== N-Methylarginine ==

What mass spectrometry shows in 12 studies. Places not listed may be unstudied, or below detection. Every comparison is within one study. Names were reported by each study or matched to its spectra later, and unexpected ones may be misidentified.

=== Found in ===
• gastrocnemius muscle (Mus musculus)	3 studies
• blood plasma (Mus musculus)	2 studies
• whole animal (Caenorhabditis elegans)	1 study
• latex (Hevea brasiliensis)	1 study
• blood serum (Homo sapiens)	1 study
• IMR-90 cells (Homo sapiens)	1 study
• liver (Mus musculus)	1 study
• cultured cells (Porphyromonas gingivalis)	1 study

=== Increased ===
• N-methyl-arginine (80 mg/kg i.p., 7 h) vs PBS, both in Aldh7a1 knockout mice, in liver of Aldh7a1 knockout mice: 2.5× (n=5)
• fasting for 4 hours vs fed ad libitum, in whole Caenorhabditis elegans worms: 3.2× (n=3)

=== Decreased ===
• 7 days hindlimb immobilization vs control, in gastrocnemius muscle of 11-week-old male C57BL/6J mice: 2.4× (n=4)